**thrB – Homoserine kinase in Staphylococcus aureus**

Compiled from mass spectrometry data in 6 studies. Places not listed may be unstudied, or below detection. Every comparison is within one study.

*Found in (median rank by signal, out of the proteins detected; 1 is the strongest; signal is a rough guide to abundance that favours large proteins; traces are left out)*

- cultured cells; #1100 of 1700 (2 studies, 970 to 1300)

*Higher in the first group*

- Staphylococcus aureus USA300 Lac (JE2) cells; 6 µM L15 (5 h) vs DMSO: 2.1x (n=4)
- Staphylococcus aureus JE2 (MRSA) cultures grown on agar; growth on bovine serum vs growth on BHI: 66x (n=5)
- Staphylococcus aureus JE2 (MRSA) cultures grown on agar; growth in milk vs growth on BHI: 2.4x (n=5)

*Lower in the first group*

- S. aureus Newman cultured in TSB; crizotinib (0.5x MIC, 2 h) vs untreated: 3.6x (n=3)
- Staphylococcus aureus USA300 JE2 strains grown in Mueller-Hinton broth; monensin-resistant mutant 1 vs susceptible parent strain: 1.9x (n=2)
- Staphylococcus aureus USA300 JE2 strains grown in Mueller-Hinton broth; monensin-resistant mutant 2 vs susceptible parent strain: 3.3x (n=2)
- Staphylococcus aureus USA300 JE2 strains grown in Mueller-Hinton broth; monensin-resistant mutant 3 vs susceptible parent strain: 2.6x (n=2)
- Staphylococcus aureus USA300 JE2 strains grown in Mueller-Hinton broth; monensin-resistant mutant 4 vs susceptible parent strain: 2.9x (n=2)
- Staphylococcus aureus JE2 (MRSA) cultures grown on agar; growth in milk vs growth on bovine serum: 20x (n=5)